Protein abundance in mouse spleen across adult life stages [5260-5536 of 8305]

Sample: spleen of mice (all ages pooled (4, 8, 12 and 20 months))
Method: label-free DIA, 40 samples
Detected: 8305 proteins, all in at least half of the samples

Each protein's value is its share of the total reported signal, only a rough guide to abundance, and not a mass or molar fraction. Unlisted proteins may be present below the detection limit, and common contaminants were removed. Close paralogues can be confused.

| rank | symbol | name | abundance (ppm) | detected in |
| --- | --- | --- | --- | --- |
| 5260 | Rnasel | 2-5A-dependent ribonuclease | 8.9 | 40/40 |
| 5261 | Mcfd2 | Multiple coagulation factor deficiency protein 2 homolog | 8.9 | 40/40 |
| 5262 | Coa3 | Cytochrome c oxidase assembly factor 3 homolog, mitochondrial | 8.9 | 40/40 |
| 5263 | Mrpl3 | Large ribosomal subunit protein uL3m | 8.9 | 40/40 |
| 5264 | Map4k2 | Mitogen-activated protein kinase kinase kinase kinase 2 | 8.9 | 40/40 |
| 5265 | Ddx56 | Probable ATP-dependent RNA helicase DDX56 | 8.9 | 40/40 |
| 5266 | Tpst2 | Protein-tyrosine sulfotransferase 2 | 8.9 | 40/40 |
| 5267 | Minpp1 | Multiple inositol polyphosphate phosphatase 1 | 8.9 | 40/40 |
| 5268 | Sde2 | Splicing regulator SDE2 | 8.9 | 40/40 |
| 5269 | Rap2a | Ras-related protein Rap-2a | 8.9 | 40/40 |
| 5270 | Mapkapk3 | MAP kinase-activated protein kinase 3 | 8.9 | 40/40 |
| 5271 | Cox7a2l | Cytochrome c oxidase subunit 7A2-like, mitochondrial | 8.9 | 40/40 |
| 5272 | Cmklr1 | Chemerin-like receptor 1 | 8.9 | 40/40 |
| 5273 | Cd226 | CD226 antigen | 8.9 | 40/40 |
| 5274 | Usp48 | Ubiquitin carboxyl-terminal hydrolase 48 | 8.9 | 40/40 |
| 5275 | Hells | Lymphocyte-specific helicase | 8.9 | 40/40 |
| 5276 | Rapgef1 | Rap guanine nucleotide exchange factor (GEF) 1 | 8.9 | 40/40 |
| 5277 | Plekha5 | Pleckstrin homology domain-containing, family A member 5 | 8.9 | 40/40 |
| 5278 | Ctbp2 | C-terminal-binding protein 2 | 8.9 | 40/40 |
| 5279 | Mtmr1 | Phosphatidylinositol-3-phosphate phosphatase MTMR1 | 8.9 | 40/40 |
| 5280 | Ralgapa1 | Ral GTPase-activating protein subunit alpha-1 | 8.8 | 40/40 |
| 5281 | Lyplal1 | Lysophospholipase-like protein 1 | 8.8 | 36/40 |
| 5282 | Pdp1 | [Pyruvate dehydrogenase [acetyl-transferring]]-phosphatase 1, mitochondrial | 8.8 | 40/40 |
| 5283 | Sgcb | Beta-sarcoglycan | 8.8 | 40/40 |
| 5284 | Ppfibp2 | Liprin-beta-2 | 8.8 | 40/40 |
| 5285 | Fuca1 | Tissue alpha-L-fucosidase | 8.8 | 40/40 |
| 5286 | Vav3 | Guanine nucleotide exchange factor VAV3 | 8.8 | 40/40 |
| 5287 | Gins1 | DNA replication complex GINS protein PSF1 | 8.8 | 40/40 |
| 5288 | Polr1f | DNA-directed RNA polymerase I subunit RPA43 | 8.8 | 40/40 |
| 5289 | Smug1 | Single-strand selective monofunctional uracil DNA glycosylase | 8.8 | 40/40 |
| 5290 | Utp25 | U3 small nucleolar RNA-associated protein 25 homolog | 8.8 | 40/40 |
| 5291 | Mphosph10 | U3 small nucleolar ribonucleoprotein protein MPP10 | 8.8 | 40/40 |
| 5292 | Pan3 | PAN2-PAN3 deadenylation complex subunit Pan3 | 8.8 | 40/40 |
| 5293 | Prcc | Papillary Renal Cell carcinoma (Translocation-associated) | 8.8 | 40/40 |
| 5294 | Rsrc2 | Arginine/serine-rich coiled-coil protein 2 | 8.8 | 40/40 |
| 5295 | Rabep1 | Rab GTPase-binding effector protein 1 | 8.8 | 40/40 |
| 5296 | Bckdhb | 2-oxoisovalerate dehydrogenase subunit beta, mitochondrial | 8.8 | 40/40 |
| 5297 | Noc4l | Nucleolar complex protein 4 homolog | 8.8 | 40/40 |
| 5298 | Pan2 | PAN2-PAN3 deadenylation complex catalytic subunit Pan2 | 8.8 | 40/40 |
| 5299 | Yes1 | Tyrosine-protein kinase Yes | 8.8 | 40/40 |
| 5300 | Cnih1 | Protein cornichon homolog 1 | 8.8 | 40/40 |
| 5301 | Anapc13 | Anaphase-promoting complex subunit 13 | 8.8 | 40/40 |
| 5302 | Polr1g | DNA-directed RNA polymerase I subunit RPA34 | 8.8 | 40/40 |
| 5303 | Kank3 | KN motif and ankyrin repeat domain-containing protein 3 | 8.8 | 40/40 |
| 5304 | Ltn1 | E3 ubiquitin-protein ligase listerin | 8.8 | 40/40 |
| 5305 | Phf8 | Histone lysine demethylase PHF8 | 8.8 | 40/40 |
| 5306 | Pank2 | Pantothenate kinase 2, mitochondrial | 8.8 | 40/40 |
| 5307 | Plscr3 | Phospholipid scramblase 3 | 8.7 | 40/40 |
| 5308 | Cdk17 | Cyclin-dependent kinase 17 | 8.7 | 40/40 |
| 5309 | Pop5 | Ribonuclease P/MRP protein subunit POP5 | 8.7 | 40/40 |
| 5310 | Cxxc1 | CXXC-type zinc finger protein 1 | 8.7 | 40/40 |
| 5311 | Mindy2 | Ubiquitin carboxyl-terminal hydrolase MINDY-2 | 8.7 | 40/40 |
| 5312 | Maob | Amine oxidase [flavin-containing] B | 8.7 | 40/40 |
| 5313 | Kif13a | Kinesin-like protein KIF13A | 8.7 | 40/40 |
| 5314 | Col1a2 | Collagen alpha-2(I) chain | 8.7 | 40/40 |
| 5315 | Pofut2 | GDP-fucose protein O-fucosyltransferase 2 | 8.7 | 40/40 |
| 5316 | Arhgef17 | Rho guanine nucleotide exchange factor 17 | 8.7 | 40/40 |
| 5317 | Snx20 | Sorting nexin-20 | 8.7 | 40/40 |
| 5318 | Gtf3c3 | General transcription factor IIIC, polypeptide 3 | 8.7 | 40/40 |
| 5319 | A2m | Alpha-2-macroglobulin-P | 8.7 | 34/40 |
| 5320 | Eif2s3y | Eukaryotic translation initiation factor 2 subunit 3, Y-linked | 8.7 | 20/40 |
| 5321 | Naa20 | N-alpha-acetyltransferase 20 | 8.7 | 40/40 |
| 5322 | Lag3 | Lymphocyte activation gene 3 protein | 8.7 | 40/40 |
| 5323 | Igkv10-94 | Immunoglobulin kappa variable 10-94 | 8.7 | 40/40 |
| 5324 | Ighv5-12 | Immunoglobulin heavy variable 5-12 | 8.7 | 40/40 |
| 5325 | Elp4 | Elongator complex protein 4 | 8.7 | 40/40 |
| 5326 | Ncdn | Neurochondrin | 8.7 | 40/40 |
| 5327 | Uqcc3 | Ubiquinol-cytochrome-c reductase complex assembly factor 3 | 8.7 | 40/40 |
| 5328 | Utp6 | U3 small nucleolar RNA-associated protein 6 homolog | 8.7 | 40/40 |
| 5329 | Amfr | E3 ubiquitin-protein ligase AMFR | 8.6 | 40/40 |
| 5330 | Gfra2 | GDNF family receptor alpha-2 | 8.6 | 40/40 |
| 5331 | Tmsb15b1 | Thymosin beta | 8.6 | 40/40 |
| 5332 | Bag3 | BAG family molecular chaperone regulator 3 | 8.6 | 40/40 |
| 5333 | Lpgat1 | Acyl-CoA:lysophosphatidylglycerol acyltransferase 1 | 8.6 | 40/40 |
| 5334 | Plxnb3 | Plexin-B3 | 8.6 | 36/40 |
| 5335 | Slc35b2 | Adenosine 3'-phospho 5'-phosphosulfate transporter 1 | 8.6 | 40/40 |
| 5336 | Dennd2b | DENN domain-containing protein 2B | 8.6 | 40/40 |
| 5337 | Tars3 | Threonine--tRNA ligase 2, cytoplasmic | 8.6 | 40/40 |
| 5338 | Parp10 | Protein mono-ADP-ribosyltransferase PARP10 | 8.6 | 40/40 |
| 5339 | Dvl2 | Segment polarity protein dishevelled homolog DVL-2 | 8.6 | 40/40 |
| 5340 | Gnao1 | Guanine nucleotide-binding protein G(o) subunit alpha | 8.6 | 40/40 |
| 5341 | Mkrn1 | E3 ubiquitin-protein ligase makorin-1 | 8.6 | 40/40 |
| 5342 | Gga3 | ADP-ribosylation factor-binding protein GGA3 | 8.6 | 40/40 |
| 5343 | S100a16 | Protein S100-A16 | 8.6 | 40/40 |
| 5344 | Stambp | STAM-binding protein | 8.6 | 40/40 |
| 5345 | Pros1 | Vitamin K-dependent protein S | 8.6 | 40/40 |
| 5346 | Pi4kb | Phosphatidylinositol 4-kinase beta | 8.6 | 40/40 |
| 5347 | Gskip | GSK3B-interacting protein | 8.6 | 40/40 |
| 5348 | Nop14 | Nucleolar protein 14 | 8.6 | 40/40 |
| 5349 | Zdhhc20 | Palmitoyltransferase ZDHHC20 | 8.6 | 40/40 |
| 5350 | Cdca8 | Borealin | 8.6 | 39/40 |
| 5351 | Mapk8 | Mitogen-activated protein kinase 8 | 8.6 | 40/40 |
| 5352 | Mrpl44 | Large ribosomal subunit protein mL44 | 8.6 | 40/40 |
| 5353 | Rfesd | Rieske domain-containing protein | 8.6 | 40/40 |
| 5354 | Cebpz | CCAAT/enhancer-binding protein zeta | 8.6 | 40/40 |
| 5355 | Larp4 | La-related protein 4 | 8.6 | 40/40 |
| 5356 | Bcl2 | Apoptosis regulator Bcl-2 | 8.5 | 40/40 |
| 5357 | Gnl3l | Guanine nucleotide-binding protein-like 3-like protein | 8.5 | 40/40 |
| 5358 | Mrps31 | Small ribosomal subunit protein mS31 | 8.5 | 40/40 |
| 5359 | Tnip1 | TNFAIP3-interacting protein 1 | 8.5 | 40/40 |
| 5360 | Rmnd5a | E3 ubiquitin-protein ligase RMND5A | 8.5 | 40/40 |
| 5361 | St6gal1 | Beta-galactoside alpha-2,6-sialyltransferase 1 | 8.5 | 40/40 |
| 5362 | Tmem230 | Transmembrane protein 230 | 8.5 | 40/40 |
| 5363 | Pip5k1a | Phosphatidylinositol 4-phosphate 5-kinase type-1 alpha | 8.5 | 40/40 |
| 5364 | Szrd1 | SUZ RNA-binding domain-containing | 8.5 | 40/40 |
| 5365 | Rnase4 | Ribonuclease 4 | 8.5 | 40/40 |
| 5366 | Kidins220 | Kinase D-interacting substrate 220 | 8.5 | 40/40 |
| 5367 | Mfn2 | Mitofusin-2 | 8.5 | 40/40 |
| 5368 | Tbpl1 | TATA box-binding protein-like 1 | 8.5 | 40/40 |
| 5369 | Gosr1 | Golgi SNAP receptor complex member 1 | 8.5 | 40/40 |
| 5370 | Prim1 | DNA primase small subunit | 8.5 | 40/40 |
| 5371 | Efemp2 | EGF-containing fibulin-like extracellular matrix protein 2 | 8.5 | 40/40 |
| 5372 | Rpusd2 | Pseudouridylate synthase RPUSD2 | 8.5 | 40/40 |
| 5373 | Coq7 | NADPH-dependent 3-demethoxyubiquinone 3-hydroxylase, mitochondrial | 8.5 | 40/40 |
| 5374 | Msr1 | Macrophage scavenger receptor types I and II | 8.5 | 31/40 |
| 5375 | Jmjd6 | Bifunctional arginine demethylase and lysyl-hydroxylase JMJD6 | 8.5 | 40/40 |
| 5376 | Gcfc2 | Intron Large complex component GCFC2 | 8.5 | 40/40 |
| 5377 | Ogfod1 | Prolyl 3-hydroxylase OGFOD1 | 8.4 | 40/40 |
| 5378 | Rnf214 | RING finger protein 214 | 8.4 | 40/40 |
| 5379 | Prc1 | Protein regulator of cytokinesis 1 | 8.4 | 40/40 |
| 5380 | Il6st | Interleukin-6 receptor subunit beta | 8.4 | 40/40 |
| 5381 | Mrps21 | Small ribosomal subunit protein bS21m | 8.4 | 40/40 |
| 5382 | Serpini2 | Serpin I2 | 8.4 | 30/40 |
| 5383 | Tmem120a | Transmembrane protein 120A | 8.4 | 40/40 |
| 5384 | Tmcc3 | Transmembrane and coiled-coil domain protein 3 | 8.4 | 40/40 |
| 5385 | Rsf1 | Remodeling and spacing factor 1 | 8.4 | 40/40 |
| 5386 | F12 | Coagulation factor XII | 8.4 | 40/40 |
| 5387 | Slc12a6 | Solute carrier family 12 member 6 | 8.4 | 40/40 |
| 5388 | Ighv2-9-1 | Immunoglobulin heavy variable 2-9-1 | 8.4 | 40/40 |
| 5389 | Rbks | Ribokinase | 8.4 | 40/40 |
| 5390 | Phc2 | Polyhomeotic-like protein 2 | 8.4 | 40/40 |
| 5391 | Gpn1 | GPN-loop GTPase 1 | 8.4 | 40/40 |
| 5392 | Dennd5b | DENN domain-containing protein 5B | 8.4 | 40/40 |
| 5393 | 2900026A02Rik | RIKEN cDNA 2900026A02 gene | 8.4 | 40/40 |
| 5394 | Ercc6l | DNA excision repair protein ERCC-6-like | 8.4 | 40/40 |
| 5395 | Rnf14 | E3 ubiquitin-protein ligase RNF14 | 8.3 | 40/40 |
| 5396 | Adcy5 | Adenylate cyclase type 5 | 8.3 | 40/40 |
| 5397 | Nsmaf | Protein FAN | 8.3 | 40/40 |
| 5398 | Dennd1b | DENN domain-containing protein 1B | 8.3 | 40/40 |
| 5399 | Nfasc | Neurofascin | 8.3 | 40/40 |
| 5400 | Gmeb1 | Glucocorticoid modulatory element-binding protein 1 | 8.3 | 40/40 |
| 5401 | Mdn1 | Midasin | 8.3 | 40/40 |
| 5402 | Suds3 | Sin3 histone deacetylase corepressor complex component SDS3 | 8.3 | 40/40 |
| 5403 | Focad | Focadhesin | 8.3 | 40/40 |
| 5404 | Chchd1 | Small ribosomal subunit protein mS37 | 8.3 | 40/40 |
| 5405 | Nkiras2 | NF-kappa-B inhibitor-interacting Ras-like protein 2 | 8.3 | 40/40 |
| 5406 | Pcyox1l | Prenylcysteine oxidase 1-like | 8.3 | 40/40 |
| 5407 | Scyl3 | Protein-associating with the carboxyl-terminal domain of ezrin | 8.3 | 40/40 |
| 5408 | Senp7 | Sentrin-specific protease 7 | 8.3 | 40/40 |
| 5409 | Sfswap | Splicing factor, suppressor of white-apricot homolog | 8.3 | 40/40 |
| 5410 | Fcrl5 | Fc receptor-like protein 5 | 8.3 | 40/40 |
| 5411 | Ptcd2 | Pentatricopeptide repeat-containing protein 2, mitochondrial | 8.3 | 40/40 |
| 5412 | Mrps35 | Small ribosomal subunit protein mS35 | 8.3 | 40/40 |
| 5413 | Pou2af1 | POU domain class 2-associating factor 1 | 8.3 | 40/40 |
| 5414 | Bri3 | Membrane protein BRI3 | 8.3 | 40/40 |
| 5415 | Gipc1 | PDZ domain-containing protein GIPC1 | 8.3 | 40/40 |
| 5416 | Cdc42ep1 | Cdc42 effector protein 1 | 8.3 | 40/40 |
| 5417 | Fahd1 | Oxaloacetate tautomerase FAHD1, mitochondrial | 8.3 | 40/40 |
| 5418 | Slc7a6os | Probable RNA polymerase II nuclear localization protein SLC7A6OS | 8.3 | 40/40 |
| 5419 | Tex264 | Testis-expressed protein 264 homolog | 8.3 | 40/40 |
| 5420 | Kif22 | Kinesin-like protein KIF22 | 8.3 | 40/40 |
| 5421 | Tom1l1 | TOM1-like protein 1 | 8.3 | 39/40 |
| 5422 | Ltbp2 | Latent-transforming growth factor beta-binding protein 2 | 8.3 | 40/40 |
| 5423 | Zng1 | Zinc-regulated GTPase metalloprotein activator 1 | 8.3 | 40/40 |
| 5424 | Slamf6 | SLAM family member 6 | 8.2 | 40/40 |
| 5425 | Sardh | Sarcosine dehydrogenase, mitochondrial | 8.2 | 40/40 |
| 5426 | Ttc9c | Tetratricopeptide repeat protein 9C | 8.2 | 40/40 |
| 5427 | Tia1 | Cytotoxic granule associated RNA binding protein TIA1 | 8.2 | 40/40 |
| 5428 | Tdp1 | Tyrosyl-DNA phosphodiesterase 1 | 8.2 | 40/40 |
| 5429 | Kat8 | Histone acetyltransferase KAT8 | 8.2 | 40/40 |
| 5430 | Pole3 | DNA polymerase epsilon subunit 3 | 8.2 | 40/40 |
| 5431 | Inpp5a | Inositol polyphosphate-5-phosphatase A | 8.2 | 40/40 |
| 5432 | Dnmt3a | DNA (cytosine-5)-methyltransferase 3A | 8.2 | 40/40 |
| 5433 | Khdc4 | KH homology domain-containing protein 4 | 8.2 | 40/40 |
| 5434 | Ddx20 | Probable ATP-dependent RNA helicase DDX20 | 8.2 | 40/40 |
| 5435 | Smpd2 | Sphingomyelin phosphodiesterase 2 | 8.2 | 40/40 |
| 5436 | Ppp1r3d | Protein phosphatase 1 regulatory subunit | 8.2 | 40/40 |
| 5437 | Rlim | E3 ubiquitin-protein ligase RLIM | 8.2 | 40/40 |
| 5438 | Isca1 | Iron-sulfur cluster assembly 1 homolog, mitochondrial | 8.2 | 40/40 |
| 5439 | Gba2 | Non-lysosomal glucosylceramidase | 8.2 | 40/40 |
| 5440 | Slc25a37 | Mitoferrin-1 | 8.2 | 40/40 |
| 5441 | Tnik | Traf2 and NCK-interacting protein kinase | 8.2 | 40/40 |
| 5442 | Clec4a | C-type lectin domain family 4 member A | 8.2 | 40/40 |
| 5443 | Hdac6 | Protein deacetylase HDAC6 | 8.2 | 40/40 |
| 5444 | Med12 | Mediator of RNA polymerase II transcription subunit 12 | 8.2 | 40/40 |
| 5445 | Relch | RAB11-binding protein RELCH | 8.2 | 40/40 |
| 5446 | Slc43a2 | Large neutral amino acids transporter small subunit 4 | 8.2 | 40/40 |
| 5447 | Smoc2 | SPARC-related modular calcium-binding protein 2 | 8.2 | 40/40 |
| 5448 | Cradd | Death domain-containing protein CRADD | 8.1 | 40/40 |
| 5449 | Mertk | Tyrosine-protein kinase Mer | 8.1 | 40/40 |
| 5450 | Arvcf | Splicing regulator ARVCF | 8.1 | 40/40 |
| 5451 | Sspn | Sarcospan | 8.1 | 40/40 |
| 5452 | Cep43 | Centrosomal protein 43 | 8.1 | 40/40 |
| 5453 | Ifi207 | Interferon-activated gene 207 | 8.1 | 40/40 |
| 5454 | Adipoq | Adiponectin | 8.1 | 40/40 |
| 5455 | Cog8 | Conserved oligomeric Golgi complex subunit 8 | 8.1 | 40/40 |
| 5456 | Coq3 | Ubiquinone biosynthesis O-methyltransferase, mitochondrial | 8.1 | 40/40 |
| 5457 | Arhgap26 | Rho GTPase-activating protein 26 | 8.1 | 40/40 |
| 5458 | Ubash3a | Ubiquitin-associated and SH3 domain-containing protein A | 8.1 | 40/40 |
| 5459 | Plod1 | Procollagen-lysine,2-oxoglutarate 5-dioxygenase 1 | 8.1 | 40/40 |
| 5460 | Taco1 | Translational activator of cytochrome c oxidase 1 | 8.1 | 40/40 |
| 5461 | Rubcn | Run domain Beclin-1-interacting and cysteine-rich domain-containing protein | 8.1 | 40/40 |
| 5462 | Mrpl4 | Large ribosomal subunit protein uL4m | 8.1 | 40/40 |
| 5463 | Pbk | Lymphokine-activated killer T-cell-originated protein kinase | 8.1 | 40/40 |
| 5464 | Mau2 | MAU2 chromatid cohesion factor homolog | 8.1 | 40/40 |
| 5465 | Ttc7a | Tetratricopeptide repeat protein 7A | 8.1 | 40/40 |
| 5466 | Kiaa2013 | Uncharacterized protein KIAA2013 | 8.1 | 40/40 |
| 5467 | Dtnbp1 | Dysbindin | 8.1 | 40/40 |
| 5468 | Ltbp4 | Latent-transforming growth factor beta-binding protein 4 | 8.1 | 40/40 |
| 5469 | Raph1 | Ras association (RalGDS/AF-6) and pleckstrin homology domains 1 | 8.1 | 40/40 |
| 5470 | Gch1 | GTP cyclohydrolase 1 | 8.1 | 40/40 |
| 5471 | Ocrl | Inositol polyphosphate 5-phosphatase OCRL | 8.1 | 40/40 |
| 5472 | Dgat1 | Diacylglycerol O-acyltransferase 1 | 8 | 40/40 |
| 5473 | Aldh5a1 | Succinate-semialdehyde dehydrogenase, mitochondrial | 8 | 40/40 |
| 5474 | Ss18 | Protein SSXT | 8 | 40/40 |
| 5475 | Bcl2l1 | Bcl-2-like protein 1 | 8 | 40/40 |
| 5476 | Sike1 | Suppressor of IKBKE 1 | 8 | 40/40 |
| 5477 | Reg1 | Lithostathine-1 | 8 | 22/40 |
| 5478 | Ddx54 | ATP-dependent RNA helicase DDX54 | 8 | 40/40 |
| 5479 | Micu1 | Calcium uptake protein 1, mitochondrial | 8 | 40/40 |
| 5480 | Irak3 | Interleukin-1 receptor-associated kinase 3 | 8 | 40/40 |
| 5481 | Paxip1 | PAX-interacting protein 1 | 8 | 39/40 |
| 5482 | Angptl2 | Angiopoietin-related protein 2 | 8 | 40/40 |
| 5483 | Xpc | DNA repair protein complementing XP-C cells homolog | 8 | 40/40 |
| 5484 | Znf330 | Zinc finger protein 330 | 8 | 40/40 |
| 5485 | Sh3pxd2a | SH3 and PX domain-containing protein 2A | 7.9 | 40/40 |
| 5486 | Paip2 | Polyadenylate-binding protein-interacting protein 2 | 7.9 | 40/40 |
| 5487 | Vamp4 | Vesicle-associated membrane protein 4 | 7.9 | 40/40 |
| 5488 | Nbn | Nibrin | 7.9 | 40/40 |
| 5489 | Nme7 | Nucleoside diphosphate kinase homolog 7 | 7.9 | 40/40 |
| 5490 | Avl9 | Late secretory pathway protein AVL9 homolog | 7.9 | 40/40 |
| 5491 | Ythdf1 | YTH domain-containing family protein 1 | 7.9 | 40/40 |
| 5492 | Med4 | Mediator of RNA polymerase II transcription subunit 4 | 7.9 | 40/40 |
| 5493 | Cpa2 | Carboxypeptidase A2 | 7.9 | 20/40 |
| 5494 | Fam20b | Glycosaminoglycan xylosylkinase | 7.9 | 40/40 |
| 5495 | Coq5 | 2-methoxy-6-polyprenyl-1,4-benzoquinol methylase, mitochondrial | 7.9 | 40/40 |
| 5496 | Dgke | Diacylglycerol kinase epsilon | 7.9 | 40/40 |
| 5497 | Epm2aip1 | EPM2A-interacting protein 1 | 7.9 | 40/40 |
| 5498 | Ascc2 | Activating signal cointegrator 1 complex subunit 2 | 7.9 | 40/40 |
| 5499 | Aurkb | Aurora kinase B | 7.9 | 39/40 |
| 5500 | Sp3 | Transcription factor Sp3 | 7.9 | 40/40 |
| 5501 | Sema4a | Semaphorin-4A | 7.9 | 40/40 |
| 5502 | Rb1 | Retinoblastoma-associated protein | 7.9 | 40/40 |
| 5503 | Rexo4 | RNA exonuclease 4 | 7.9 | 40/40 |
| 5504 | Vps8 | Vacuolar protein sorting-associated protein 8 homolog | 7.9 | 40/40 |
| 5505 | Pfkfb3 | 6-phosphofructo-2-kinase/fructose-2,6-biphosphatase 3 | 7.9 | 40/40 |
| 5506 | rp9 | Retinitis pigmentosa 9 protein homolog | 7.9 | 40/40 |
| 5507 | Acbd5 | Acyl-CoA-binding domain-containing protein 5 | 7.8 | 40/40 |
| 5508 | Wrap53 | Telomerase Cajal body protein 1 | 7.8 | 40/40 |
| 5509 | Hbs1l | HBS1-like protein | 7.8 | 40/40 |
| 5510 | Zdhhc6 | Palmitoyltransferase ZDHHC6 | 7.8 | 40/40 |
| 5511 | Bok | Bcl-2-related ovarian killer protein | 7.8 | 37/40 |
| 5512 | Dmbt1 | Scavenger receptor cysteine-rich domain-containing protein DMBT1 | 7.8 | 22/40 |
| 5513 | Dph2 | 2-(3-amino-3-carboxypropyl)histidine synthase subunit 2 | 7.8 | 40/40 |
| 5514 | Mthfs | 5-formyltetrahydrofolate cyclo-ligase | 7.8 | 35/40 |
| 5515 | Sod3 | Extracellular superoxide dismutase [Cu-Zn] | 7.8 | 40/40 |
| 5516 | Ttc5 | Tetratricopeptide repeat protein 5 | 7.8 | 40/40 |
| 5517 | Aagab | Alpha- and gamma-adaptin-binding protein p34 | 7.8 | 40/40 |
| 5518 | App | Amyloid-beta precursor protein | 7.8 | 40/40 |
| 5519 | Cyp1b1 | Cytochrome P450 1B1 | 7.8 | 40/40 |
| 5520 | Thnsl2 | Threonine synthase-like 2 | 7.8 | 40/40 |
| 5521 | Gtf2e1 | General transcription factor IIE subunit 1 | 7.8 | 40/40 |
| 5522 | Taok1 | Serine/threonine-protein kinase TAO1 | 7.8 | 40/40 |
| 5523 | Mrpl34 | Large ribosomal subunit protein bL34m | 7.8 | 40/40 |
| 5524 | Suz12 | Polycomb protein Suz12 | 7.8 | 40/40 |
| 5525 | Zmym2 | Zinc finger MYM-type protein 2 | 7.8 | 40/40 |
| 5526 | Ubr5 | E3 ubiquitin-protein ligase UBR5 | 7.8 | 40/40 |
| 5527 | Rbfox2 | RNA binding protein fox-1 homolog 2 | 7.8 | 40/40 |
| 5528 | Ddah1 | N(G),N(G)-dimethylarginine dimethylaminohydrolase 1 | 7.8 | 40/40 |
| 5529 | Riok3 | Serine/threonine-protein kinase RIO3 | 7.8 | 40/40 |
| 5530 | Ralgapb | Ral GTPase-activating protein subunit beta | 7.7 | 40/40 |
| 5531 | Bin3 | Bridging integrator 3 | 7.7 | 40/40 |
| 5532 | Slc16a3 | Monocarboxylate transporter 4 | 7.7 | 40/40 |
| 5533 | Gramd4 | GRAM domain-containing protein 4 | 7.7 | 40/40 |
| 5534 | Reep3 | Receptor expression-enhancing protein 3 | 7.7 | 40/40 |
| 5535 | Ythdc2 | 3'-5' RNA helicase YTHDC2 | 7.7 | 40/40 |
| 5536 | Myo1b | Unconventional myosin-Ib | 7.7 | 40/40 |